**Lipids detected in proximal small intestine contents of untreated C57BL/6 mice**

Contents of the proximal small intestine were collected from C57BL/6 mice that received only vehicle in their drinking water for 24 hours. They served as controls in a study of how amoxicillin reshapes metabolites along the gut. Lipids were profiled by untargeted reversed-phase LC-MS/MS in positive ion mode.

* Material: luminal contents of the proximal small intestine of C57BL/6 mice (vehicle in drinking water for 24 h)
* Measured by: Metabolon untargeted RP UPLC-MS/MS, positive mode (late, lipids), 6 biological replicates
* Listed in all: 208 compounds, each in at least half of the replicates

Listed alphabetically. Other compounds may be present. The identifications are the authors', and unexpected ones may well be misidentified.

* 1-Deoxysphinganine
* 18:0/18:2 glycosyl-GPE (tentative)
* Afromosin
* alpha-Tocopherol
* alpha-Tocopherol acetate
* alpha-Tocotrienol
* Arachidonoyl ethanolamide
* beta-Cryptoxanthin
* beta-Sitosterol
* Bilirubin
* Bilirubin (tentative)
* Biliverdin
* Campesterol
* CAR 10:0
* CAR 12:0
* CAR 12:1
* CAR 14:0
* CAR 14:1 (tentative)
* CAR 16:0
* CAR 16:1 (tentative)
* CAR 17:0 (tentative)
* CAR 18:0
* CAR 18:0;DC (tentative)
* CAR 18:1
* CAR 18:1;DC (tentative)
* CAR 18:1;OH
* CAR 18:2 (tentative)
* CAR 18:3 (tentative)
* CAR 20:0 (tentative)
* CAR 20:1 (tentative)
* CAR 20:2 (tentative)
* CAR 20:3 (tentative)
* CAR 20:4
* CAR 24:0 (tentative)
* CAR 8:0
* Carotene diol
* Cer 17:1;O2/16:0 (tentative)
* Cer 18:0;O2/16:0
* Cer 18:0;O2/18:0 (tentative)
* Cer 18:0;O3/16:0
* Cer 18:1;O2/16:0
* Cer 18:1;O2/16:0;OH
* Cer 18:1;O2/18:0 (tentative)
* Cer 18:1;O2/18:1 (tentative)
* Cer 20:1;O2/20:0 (tentative)
* Cer 32:1;O2 (tentative)
* Cer 34:2;O2 (tentative)
* Cer 35:1;O2 (tentative)
* Cer 42:3;O2 (tentative)
* Cer t18:0/18:0 (tentative)
* Cholest-4-en-3-one
* Cholesterol
* Dehydrophytosphingosine (tentative)
* delta-Tocopherol
* DG 16:0_18:2 (tentative)
* DG 16:0_20:4 (tentative)
* DG 18:0/20:4 (tentative)
* DG 18:0_18:2 (tentative)
* DG 18:1_18:2
* DG 18:1_20:4 (tentative)
* DG 18:2_18:2 (tentative)
* DG 18:2_18:3 (tentative)
* DG 18:2_20:4 (tentative)
* DG 18:2_22:6 (tentative)
* DG 34:3 (tentative)
* DGDG 16:0/18:2 (tentative)
* DGDG 16:0/18:3
* DGDG 18:2/18:2 (tentative)
* DGDG 18:2/18:3 (tentative)
* DGDG 18:3/18:3
* FAHFA 18:2/18:0 (tentative)
* gamma-Tocopherol or beta-Tocopherol
* gamma-Tocotrienol
* Glycitein
* Heptadecanoyl ethanolamide (tentative)
* HexCer 18:1;O2/16:0
* HexPE 18:0_20:4 (tentative)
* Lignoceroyl ethanolamide (tentative)
* Linolenoyl ethanolamide
* Linoleoylcholine (tentative)
* LPC 14:0
* LPC 15:0 (tentative)
* LPC 16:0
* LPC 16:1 (tentative)
* LPC 18:0
* LPC 18:1
* LPC 18:2
* LPC 18:3 (tentative)
* LPC 19:0
* LPC 20:0
* LPC 20:1 (tentative)
* LPC 22:0
* LPC 22:1 (tentative)
* LPC 24:0
* LPC 24:1 (tentative)
* LPC 26:0 (tentative)
* LPC O-16:0
* LPC O-18:0 (tentative)
* LPE 16:0
* LPE 18:0
* LPE O-16:0 (tentative)
* LPE P-16:0 (tentative)
* LPE P-18:0 (tentative)
* MGDG 18:2/18:2 (tentative)
* Oleoylcholine
* Palmitoleoyl ethanolamide (tentative)
* Palmitoyl ethanolamide
* Palmitoylcholine
* PC 14:0/16:0
* PC 14:0/20:4 (tentative)
* PC 15:0/18:2 (tentative)
* PC 15:0/20:4 (tentative)
* PC 16:0/15:0 (tentative)
* PC 16:0/16:0
* PC 16:0/16:1 (tentative)
* PC 16:0/18:0
* PC 16:0/18:1
* PC 16:0/18:2
* PC 16:0/20:3 (tentative)
* PC 16:0/20:4
* PC 16:0/20:5 (tentative)
* PC 16:0/22:6
* PC 17:0/18:1 (tentative)
* PC 17:0/18:2 (tentative)
* PC 17:0/20:4 (tentative)
* PC 18:0/18:1
* PC 18:0/18:2 (tentative)
* PC 18:0/20:3 (tentative)
* PC 18:0/20:4
* PC 18:0/22:4 (tentative)
* PC 18:0/22:5 (tentative)
* PC 18:0/22:6
* PC 18:1/18:2 (tentative)
* PC 18:1/22:6 (tentative)
* PC 18:2/18:2
* PC 18:2/18:3 (tentative)
* PC 18:2/20:4 (tentative)
* PC 20:0_20:4 (tentative)
* PC O-16:0/16:0 (tentative)
* PC O-16:0/18:2 (tentative)
* PC O-18:0/20:4 (tentative)
* PC P-16:0/20:4 (tentative)
* PC P-16:0/22:6 (tentative)
* PE 16:0/16:1 (tentative)
* PE 16:0/18:1
* PE 16:0/18:2
* PE 16:0/20:4 (tentative)
* PE 16:0/22:6 (tentative)
* PE 16:0_16:0 (tentative)
* PE 18:0/18:1
* PE 18:0/18:2 (tentative)
* PE 18:0/20:3 (tentative)
* PE 18:0/20:4
* PE 18:0/22:6 (tentative)
* PE 18:1/18:2 (tentative)
* PE 18:1/22:6 (tentative)
* PE 18:2_18:2 (tentative)
* PE O-18:0 (tentative)
* PE P-16:0/18:1 (tentative)
* PE P-16:0/18:2 (tentative)
* PE P-16:0/20:4 (tentative)
* PE P-16:0/22:6 (tentative)
* PE P-18:0/18:1
* PE P-18:0/20:4 (tentative)
* PE P-18:0/22:6 (tentative)
* PE-Cer 18:1;O2/16:0
* PG 16:0_16:0
* PG 16:0_18:1
* Pheophorbide A
* Pheophytin a
* Phytosphingosine
* PI 16:0/18:1 (tentative)
* PI 16:0/18:2
* PI 16:0/20:4 (tentative)
* PI 18:0/18:2
* PI 18:0/20:4
* PI 18:0_20:3 (tentative)
* PI 18:0_22:6 (tentative)
* Protoporphyrin IX
* PS 18:0_18:1
* PS 18:0_18:2
* SM 18:0;O2/16:0 (tentative)
* SM 18:0;O2/22:0 (tentative)
* SM 18:1;O2/14:0 or SM 16:1;O2/16:0 (tentative)
* SM 18:1;O2/16:0;O (tentative)
* SM 18:1;O2/18:0
* SM 18:1;O2/22:0 (tentative)
* SM 18:1;O2/22:1 or SM 18:2;O2/22:0 or SM 16:1;O2/24:1 (tentative)
* SM 18:1;O2/23:0 (tentative)
* SM 18:1;O2/24:0
* SM 18:1;O2/24:1 or SM 18:2;O2/24:0 (tentative)
* SM 18:2;O2/16:0 or SM 18:1;O2/16:1 (tentative)
* SM 33:1;O2 (tentative)
* SM 34:1;O2
* SM 35:1;O2
* SM 36:0;O2 (tentative)
* SM 37:1;O2 (tentative)
* SM 38:1;O2 (tentative)
* SM 39:1;O2 (tentative)
* SM 42:3;O2 (tentative)
* SPB 16:1;O2 (tentative)
* SPH 17:1;O2
* Sphingadienine
* Sphinganine
* Sphingosine
* Stearoyl ethanolamide
* Stearoylcholine (tentative)
* Stigmastadienone

The list holds many phosphatidylcholines, lysophosphatidylcholines, sphingomyelins and acylcarnitines, as expected where bile phospholipids and digesting dietary fat meet. Chow-derived molecules also appear, including plant galactolipids (DGDG, MGDG), chlorophyll breakdown products such as pheophytin a and pheophorbide A, phytosterols and tocopherols.